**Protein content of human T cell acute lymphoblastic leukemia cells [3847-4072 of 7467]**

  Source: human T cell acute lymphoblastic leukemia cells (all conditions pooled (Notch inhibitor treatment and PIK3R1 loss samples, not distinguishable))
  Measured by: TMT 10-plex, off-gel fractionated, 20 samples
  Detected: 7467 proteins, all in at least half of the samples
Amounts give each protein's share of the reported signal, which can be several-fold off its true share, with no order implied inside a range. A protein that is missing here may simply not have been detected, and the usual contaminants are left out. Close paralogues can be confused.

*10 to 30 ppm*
{"gene": "A0A3B3ISV5", "protein": "Leucine-rich repeat-containing protein 57"}
{"gene": "AASS", "protein": "Alpha-aminoadipic semialdehyde synthase, mitochondrial"}
{"gene": "ADGRE2", "protein": "Adhesion G protein-coupled receptor E2"}
{"gene": "ADNP2", "protein": "Activity-dependent neuroprotector homeobox protein 2"}
{"gene": "ADO", "protein": "2-aminoethanethiol dioxygenase"}
{"gene": "AKAP1", "protein": "A-kinase anchor protein 1, mitochondrial"}
{"gene": "AKNA", "protein": "Microtubule organization protein AKNA"}
{"gene": "ALDH1B1", "protein": "Aldehyde dehydrogenase X, mitochondrial"}
{"gene": "ALG2", "protein": "Alpha-1,3/1,6-mannosyltransferase ALG2"}
{"gene": "AP3M2", "protein": "AP-3 complex subunit mu-2"}
{"gene": "ARHGAP17", "protein": "Rho GTPase-activating protein 17"}
{"gene": "ARHGAP27", "protein": "Rho GTPase-activating protein 27"}
{"gene": "ARHGAP30", "protein": "Rho GTPase-activating protein 30"}
{"gene": "ARMH3", "protein": "Armadillo-like helical domain-containing protein 3"}
{"gene": "ASB9", "protein": "Ankyrin repeat and SOCS box protein 9"}
{"gene": "ATAD2B", "protein": "ATPase family AAA domain-containing protein 2B"}
{"gene": "ATF2", "protein": "Cyclic AMP-dependent transcription factor ATF-2"}
{"gene": "ATP6V0A2", "protein": "V-type proton ATPase 116 kDa subunit a 2"}
{"gene": "ATP6V0D1", "protein": "V-type proton ATPase subunit"}
{"gene": "AURKA", "protein": "Aurora kinase A"}
{"gene": "BAP1", "protein": "Ubiquitin carboxyl-terminal hydrolase BAP1"}
{"gene": "BCAS3", "protein": "BCAS3 microtubule associated cell migration factor"}
{"gene": "BCOR", "protein": "BCL-6 corepressor"}
{"gene": "BECN1", "protein": "Beclin-1"}
{"gene": "BEND3", "protein": "BEN domain-containing protein 3"}
{"gene": "BPHL", "protein": "Serine hydrolase BPHL"}
{"gene": "BRD9", "protein": "Bromodomain-containing protein 9"}
{"gene": "C17orf75", "protein": "Protein Njmu-R1"}
{"gene": "C19orf47", "protein": "Uncharacterized protein C19orf47"}
{"gene": "CCDC137", "protein": "Coiled-coil domain-containing protein 137"}
{"gene": "CCDC97", "protein": "Coiled-coil domain-containing protein 97"}
{"gene": "CCM2", "protein": "Cerebral cavernous malformations 2 protein"}
{"gene": "CD2", "protein": "T-cell surface antigen CD2"}
{"gene": "CD2BP2", "protein": "CD2 antigen cytoplasmic tail-binding protein 2"}
{"gene": "CDC23", "protein": "Cell division cycle protein 23 homolog"}
{"gene": "CDK19", "protein": "Cyclin-dependent kinase 19"}
{"gene": "CDK5RAP1", "protein": "Mitochondrial tRNA methylthiotransferase CDK5RAP1"}
{"gene": "CEP44", "protein": "Centrosomal protein of 44 kDa"}
{"gene": "CHCHD4", "protein": "Mitochondrial intermembrane space import and assembly protein 40"}
{"gene": "CIAO2A", "protein": "Cytosolic iron-sulfur assembly component 2A"}
{"gene": "CLPTM1L", "protein": "Lipid scramblase CLPTM1L"}
{"gene": "CNOT11", "protein": "CCR4-NOT transcription complex subunit 11"}
{"gene": "COG2", "protein": "Conserved oligomeric Golgi complex subunit 2"}
{"gene": "COG8", "protein": "Conserved oligomeric Golgi complex subunit 8"}
{"gene": "COX19", "protein": "Cytochrome c oxidase assembly protein COX19"}
{"gene": "CPD", "protein": "Carboxypeptidase D"}
{"gene": "CRAT", "protein": "Carnitine O-acetyltransferase"}
{"gene": "CTSH", "protein": "Pro-cathepsin H"}
{"gene": "CYP20A1", "protein": "Cytochrome P450 20A1"}
{"gene": "DCXR", "protein": "L-xylulose reductase"}
{"gene": "DDX31", "protein": "ATP-dependent DNA helicase DDX31"}
{"gene": "DDX59", "protein": "Probable ATP-dependent RNA helicase DDX59"}
{"gene": "DGCR8", "protein": "Microprocessor complex subunit DGCR8"}
{"gene": "DHTKD1", "protein": "2-oxoadipate dehydrogenase complex component E1"}
{"gene": "DHX34", "protein": "Probable ATP-dependent RNA helicase DHX34"}
{"gene": "DNAJC16", "protein": "DnaJ homolog subfamily C member 16"}
{"gene": "DOCK9", "protein": "Dedicator of cytokinesis protein 9"}
{"gene": "DUSP3", "protein": "Dual specificity protein phosphatase 3"}
{"gene": "EPM2AIP1", "protein": "EPM2A-interacting protein 1"}
{"gene": "EPN1", "protein": "Epsin-1"}
{"gene": "ERCC4", "protein": "DNA repair endonuclease XPF"}
{"gene": "EXOSC6", "protein": "Exosome complex component MTR3"}
{"gene": "FAM107B", "protein": "Protein FAM107B"}
{"gene": "FAM111A", "protein": "Serine protease FAM111A"}
{"gene": "FASTKD5", "protein": "FAST kinase domain-containing protein 5, mitochondrial"}
{"gene": "FBXO38", "protein": "F-box only protein 38"}
{"gene": "FGD3", "protein": "FYVE, RhoGEF and PH domain-containing protein 3"}
{"gene": "FKBP11", "protein": "Peptidylprolyl isomerase"}
{"gene": "FLAD1", "protein": "FAD synthase"}
{"gene": "FNTA", "protein": "Protein farnesyltransferase/geranylgeranyltransferase type-1 subunit alpha"}
{"gene": "FOCAD", "protein": "Focadhesin"}
{"gene": "GBA", "protein": "Glucosylceramidase"}
{"gene": "GDAP2", "protein": "Ganglioside-induced differentiation-associated protein 2"}
{"gene": "GFM2", "protein": "Ribosome-releasing factor 2, mitochondrial"}
{"gene": "GLE1", "protein": "mRNA export factor GLE1"}
{"gene": "GOLGA7", "protein": "Golgin subfamily A member 7"}
{"gene": "GRAMD4", "protein": "GRAM domain-containing protein 4"}
{"gene": "GSTCD", "protein": "Glutathione S-transferase C-terminal domain-containing protein"}
{"gene": "GTSE1", "protein": "G2 and S phase-expressed protein 1"}
{"gene": "H0YIV9", "protein": "Glutamyl-tRNA(Gln) amidotransferase subunit C, mitochondrial"}
{"gene": "HASPIN", "protein": "Serine/threonine-protein kinase haspin"}
{"gene": "HAUS2", "protein": "HAUS augmin-like complex subunit 2"}
{"gene": "HECTD4", "protein": "Probable E3 ubiquitin-protein ligase HECTD4"}
{"gene": "HIF1AN", "protein": "Hypoxia-inducible factor 1-alpha inhibitor"}
{"gene": "HSD17B8", "protein": "(3R)-3-hydroxyacyl-CoA dehydrogenase"}
{"gene": "IDH3G", "protein": "Isocitrate dehydrogenase [NAD] subunit gamma, mitochondrial"}
{"gene": "IMPDH1", "protein": "Inosine-5'-monophosphate dehydrogenase 1"}
{"gene": "KDM5B", "protein": "[Histone H3]-trimethyl-L-lysine(4) demethylase"}
{"gene": "KIF21B", "protein": "Kinesin-like protein KIF21B"}
{"gene": "KIF3A", "protein": "Kinesin-like protein KIF3A"}
{"gene": "KIF3B", "protein": "Kinesin-like protein KIF3B"}
{"gene": "L2HGDH", "protein": "L-2-hydroxyglutarate dehydrogenase, mitochondrial"}
{"gene": "L3MBTL3", "protein": "Lethal(3)malignant brain tumor-like protein 3"}
{"gene": "LDB1", "protein": "LIM domain binding 1, isoform CRA_c"}
{"gene": "LIX1L", "protein": "LIX1-like protein"}
{"gene": "LMO1", "protein": "Rhombotin-1"}
{"gene": "MACO1", "protein": "Macoilin"}
{"gene": "MADD", "protein": "MAP kinase-activating death domain protein"}
{"gene": "MAN1B1", "protein": "Endoplasmic reticulum mannosyl-oligosaccharide 1,2-alpha-mannosidase"}
{"gene": "MCEE", "protein": "Methylmalonyl-CoA epimerase, mitochondrial"}
{"gene": "MCRS1", "protein": "Microspherule protein 1"}
{"gene": "MDP1", "protein": "Magnesium-dependent phosphatase 1"}
{"gene": "MED9", "protein": "Mediator of RNA polymerase II transcription subunit 9"}
{"gene": "MICU1", "protein": "Calcium uptake protein 1, mitochondrial"}
{"gene": "MRC2", "protein": "C-type mannose receptor 2"}
{"gene": "MRGBP", "protein": "MRG/MORF4L-binding protein"}
{"gene": "MRPL14", "protein": "Large ribosomal subunit protein uL14m"}
{"gene": "MRPL28", "protein": "Large ribosomal subunit protein bL28m"}
{"gene": "MTCH1", "protein": "Mitochondrial carrier homolog 1"}
{"gene": "MTFR1L", "protein": "Mitochondrial fission regulator 1-like"}
{"gene": "MTIF3", "protein": "Translation initiation factor IF-3, mitochondrial"}
{"gene": "MTRF1L", "protein": "Peptide chain release factor 1-like, mitochondrial"}
{"gene": "MVD", "protein": "Diphosphomevalonate decarboxylase"}
{"gene": "NAB2", "protein": "NGFI-A-binding protein 2"}
{"gene": "NARS2", "protein": "Asparaginyl-tRNA synthetase"}
{"gene": "NCEH1", "protein": "Neutral cholesterol ester hydrolase 1"}
{"gene": "NCOA7", "protein": "Nuclear receptor coactivator 7"}
{"gene": "NDUFAF1", "protein": "Complex I intermediate-associated protein 30, mitochondrial"}
{"gene": "NEPRO", "protein": "Nucleolus and neural progenitor protein"}
{"gene": "NFATC2IP", "protein": "NFATC2-interacting protein"}
{"gene": "NFKBIB", "protein": "NF-kappa-B inhibitor beta"}
{"gene": "NOPCHAP1", "protein": "NOP protein chaperone 1"}
{"gene": "NSMCE4A", "protein": "Non-structural maintenance of chromosomes element 4 homolog A"}
{"gene": "NUBP2", "protein": "Cytosolic Fe-S cluster assembly factor NUBP2"}
{"gene": "OAS3", "protein": "2'-5'-oligoadenylate synthase 3"}
{"gene": "ODR4", "protein": "Protein odr-4 homolog"}
{"gene": "ORC1", "protein": "Origin recognition complex subunit 1"}
{"gene": "ORC4", "protein": "Origin recognition complex subunit 4"}
{"gene": "OTUD4", "protein": "OTU domain-containing protein 4"}
{"gene": "OXSM", "protein": "3-oxoacyl-[acyl-carrier-protein] synthase, mitochondrial"}
{"gene": "PCIF1", "protein": "mRNA (2'-O-methyladenosine-N(6)-)-methyltransferase"}
{"gene": "PCYT1B", "protein": "Choline-phosphate cytidylyltransferase B"}
{"gene": "PDCD2L", "protein": "Programmed cell death protein 2-like"}
{"gene": "PDCL", "protein": "Phosducin-like protein"}
{"gene": "PEX11B", "protein": "Peroxisomal membrane protein 11B"}
{"gene": "PEX5", "protein": "Peroxisomal targeting signal 1 receptor"}
{"gene": "PI4KA", "protein": "Phosphatidylinositol 4-kinase alpha"}
{"gene": "PIBF1", "protein": "Progesterone-induced-blocking factor 1"}
{"gene": "PNPO", "protein": "Pyridoxal 5'-phosphate synthase"}
{"gene": "POLR3E", "protein": "DNA-directed RNA polymerase III subunit RPC5"}
{"gene": "POM121", "protein": "Nuclear envelope pore membrane protein POM 121"}
{"gene": "PPM1F", "protein": "Protein phosphatase 1F"}
{"gene": "PPP4C", "protein": "Serine/threonine-protein phosphatase 4 catalytic subunit"}
{"gene": "PRKAG1", "protein": "5'-AMP-activated protein kinase subunit gamma-1"}
{"gene": "PSMC3IP", "protein": "Homologous-pairing protein 2 homolog"}
{"gene": "PSME4", "protein": "Proteasome activator complex subunit 4"}
{"gene": "PTDSS1", "protein": "Phosphatidylserine synthase 1"}
{"gene": "PTMS", "protein": "Parathymosin"}
{"gene": "RAB37", "protein": "Ras-related protein Rab-37"}
{"gene": "RBM45", "protein": "RNA-binding protein 45"}
{"gene": "RFX1", "protein": "MHC class II regulatory factor RFX1"}
{"gene": "RICTOR", "protein": "Rapamycin-insensitive companion of mTOR"}
{"gene": "RMND5A", "protein": "E3 ubiquitin-protein transferase RMND5A"}
{"gene": "RNASEH2C", "protein": "Ribonuclease H2 subunit C"}
{"gene": "RNF13", "protein": "E3 ubiquitin-protein ligase RNF13"}
{"gene": "RNF31", "protein": "E3 ubiquitin-protein ligase RNF31"}
{"gene": "RPAP2", "protein": "Putative RNA polymerase II subunit B1 CTD phosphatase RPAP2"}
{"gene": "RREB1", "protein": "Ras-responsive element-binding protein 1"}
{"gene": "SAR1B", "protein": "Small COPII coat GTPase SAR1B"}
{"gene": "SEC61A1", "protein": "Protein transport protein Sec61 subunit alpha isoform 1"}
{"gene": "SENP1", "protein": "Sentrin-specific protease 1"}
{"gene": "SETD3", "protein": "Actin-histidine N-methyltransferase"}
{"gene": "SGF29", "protein": "SAGA-associated factor 29"}
{"gene": "SGO2", "protein": "Shugoshin 2"}
{"gene": "SGTB", "protein": "Small glutamine-rich tetratricopeptide repeat-containing protein beta"}
{"gene": "SHCBP1", "protein": "SHC SH2 domain-binding protein 1"}
{"gene": "SIN3B", "protein": "Paired amphipathic helix protein Sin3b"}
{"gene": "SMARCAL1", "protein": "SWI/SNF-related matrix-associated actin-dependent regulator of chromatin subfamily A-like protein 1"}
{"gene": "SMIM12", "protein": "Small integral membrane protein 12"}
{"gene": "SMYD3", "protein": "Histone-lysine N-methyltransferase SMYD3"}
{"gene": "SNAPIN", "protein": "SNARE-associated protein Snapin"}
{"gene": "SNX17", "protein": "Sorting nexin-17"}
{"gene": "SPAST", "protein": "Spastin"}
{"gene": "SPOUT1", "protein": "28S rRNA (uridine-N(3))-methyltransferase"}
{"gene": "SS18L2", "protein": "SS18-like protein 2"}
{"gene": "TAB1", "protein": "TGF-beta-activated kinase 1 and MAP3K7-binding protein 1"}
{"gene": "TADA1", "protein": "Transcriptional adapter 1"}
{"gene": "TAF12", "protein": "Transcription initiation factor TFIID subunit 12"}
{"gene": "TAL1", "protein": "T-cell acute lymphocytic leukemia protein 1"}
{"gene": "TAOK1", "protein": "Serine/threonine-protein kinase TAO1"}
{"gene": "TBPL2", "protein": "TATA box-binding protein-like 2"}
{"gene": "TCAF1", "protein": "TRPM8 channel-associated factor 1"}
{"gene": "TDP1", "protein": "Tyrosyl-DNA phosphodiesterase 1"}
{"gene": "TELO2", "protein": "Telomere length regulation protein TEL2 homolog"}
{"gene": "TENT4B", "protein": "Terminal nucleotidyltransferase 4B"}
{"gene": "TEX264", "protein": "Testis-expressed protein 264"}
{"gene": "TGS1", "protein": "Trimethylguanosine synthase"}
{"gene": "TIGAR", "protein": "Fructose-2,6-bisphosphatase TIGAR"}
{"gene": "TPP1", "protein": "Tripeptidyl-peptidase 1"}
{"gene": "TRADD", "protein": "Tumor necrosis factor receptor type 1-associated DEATH domain protein"}
{"gene": "TRIM5", "protein": "Tripartite motif-containing protein 5"}
{"gene": "TRIM56", "protein": "E3 ubiquitin-protein ligase TRIM56"}
{"gene": "TRIM65", "protein": "E3 ubiquitin-protein ligase TRIM65"}
{"gene": "TRMT13", "protein": "tRNA:m(4)X modification enzyme TRM13 homolog"}
{"gene": "TTI2", "protein": "TELO2-interacting protein 2"}
{"gene": "UBAP1", "protein": "Ubiquitin-associated protein 1"}
{"gene": "UBE2A", "protein": "Ubiquitin-conjugating enzyme E2 A"}
{"gene": "UBE2G2", "protein": "Ubiquitin-conjugating enzyme E2 G2"}
{"gene": "UBP1", "protein": "Upstream-binding protein 1"}
{"gene": "UBXN6", "protein": "UBX domain-containing protein 6"}
{"gene": "UCHL3", "protein": "Ubiquitin carboxyl-terminal hydrolase isozyme L3"}
{"gene": "ULK1", "protein": "Serine/threonine-protein kinase ULK1"}
{"gene": "URM1", "protein": "Ubiquitin-related modifier 1"}
{"gene": "USP1", "protein": "Ubiquitin carboxyl-terminal hydrolase 1"}
{"gene": "USP13", "protein": "Ubiquitin carboxyl-terminal hydrolase 13"}
{"gene": "USP34", "protein": "Ubiquitin carboxyl-terminal hydrolase 34"}
{"gene": "VPS13D", "protein": "Intermembrane lipid transfer protein VPS13D"}
{"gene": "VPS41", "protein": "Vacuolar protein sorting-associated protein 41 homolog"}
{"gene": "VPS50", "protein": "Syndetin"}
{"gene": "VPS72", "protein": "Vacuolar protein sorting-associated protein 72 homolog"}
{"gene": "WARS2", "protein": "Tryptophan--tRNA ligase, mitochondrial"}
{"gene": "WAS", "protein": "Actin nucleation-promoting factor WAS"}
{"gene": "WDR6", "protein": "WD repeat-containing protein 6"}
{"gene": "WDR91", "protein": "WD repeat-containing protein 91"}
{"gene": "XPO4", "protein": "Exportin-4"}
{"gene": "XYLB", "protein": "Xylulose kinase"}
{"gene": "YEATS4", "protein": "YEATS domain-containing protein 4"}
{"gene": "ZBTB10", "protein": "Zinc finger and BTB domain-containing protein 10"}
{"gene": "ZCCHC3", "protein": "Zinc finger CCHC domain-containing protein 3"}
{"gene": "ZCCHC9", "protein": "Zinc finger CCHC domain-containing protein 9"}
{"gene": "ZDHHC13", "protein": "Palmitoyltransferase ZDHHC13"}
{"gene": "ZNF143", "protein": "Zinc finger protein 143"}
{"gene": "ZNF280D", "protein": "Zinc finger protein 280D"}
{"gene": "ZNF430", "protein": "Zinc finger protein 430"}
{"gene": "ZNF574", "protein": "Zinc finger protein 574"}
{"gene": "ZNHIT6", "protein": "Box C/D snoRNA protein 1"}